Title: ATTI2 – Defensin-like protein 193, Arabidopsis thaliana [O22866]

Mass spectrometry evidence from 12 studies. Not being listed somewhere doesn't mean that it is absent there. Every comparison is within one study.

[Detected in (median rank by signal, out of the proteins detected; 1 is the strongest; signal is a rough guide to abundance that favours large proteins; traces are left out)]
seed — rank 120 of 4600 (2 studies, 82 to 170)
dry seed — rank 1000 of 2800 (1 study)
seedling — rank 1600 of 4300 (6 studies, 650 to 4700)
mature pollen — rank 1700 of 3700 (1 study)

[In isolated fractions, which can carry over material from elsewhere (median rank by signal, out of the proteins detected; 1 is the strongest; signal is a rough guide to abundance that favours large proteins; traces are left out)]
seed, monosomes — rank 200 of 6300 (1 study)
seed, polysomes — rank 510 of 5300 (1 study)
rosette, apoplast — rank 210 of 820 (1 study)

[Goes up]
Cvi-0 vs Col-0, imbibed seeds, monosomal fraction [seeds of Arabidopsis thaliana accession Cvi-0 vs seeds of Arabidopsis thaliana accession Col-0]: 4× (n=3)
rof1 rof2 double mutant vs wild type, both at 22 °C [rof1 rof2 double mutant Arabidopsis thaliana seedlings vs wild-type Arabidopsis thaliana seedlings]: 9.6× (n=3)
rof1 rof2 double mutant vs wild type, both after heat acclimation at 37 °C [rof1 rof2 double mutant Arabidopsis thaliana seedlings vs wild-type Arabidopsis thaliana seedlings]: 12× (n=3)

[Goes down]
48 h vs 26 h after imbibition [seeds of Arabidopsis thaliana Col-0]: 2.1× (n=3)
72 h vs 48 h after imbibition [seeds of Arabidopsis thaliana Col-0]: 2.7× (n=3)